== ade7 – Phosphoribosylaminoimidazole-succinocarboxamide synthase in Schizosaccharomyces pombe ==

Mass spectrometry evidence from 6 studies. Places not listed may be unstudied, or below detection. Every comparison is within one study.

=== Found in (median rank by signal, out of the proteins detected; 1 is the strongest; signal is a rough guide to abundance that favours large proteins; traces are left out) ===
- cultured cells | no. 360 of 1800 (4 studies, 280 to 420)

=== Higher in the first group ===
- phosphate starvation for 12 h vs phosphate-replete medium — culture medium of Schizosaccharomyces pombe cells grown in defined synthetic medium for 12 h — 7.8× (n=3)

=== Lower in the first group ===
- phosphate-free medium for 24 h vs before starvation — Schizosaccharomyces pombe whole-cell lysates — 1.4×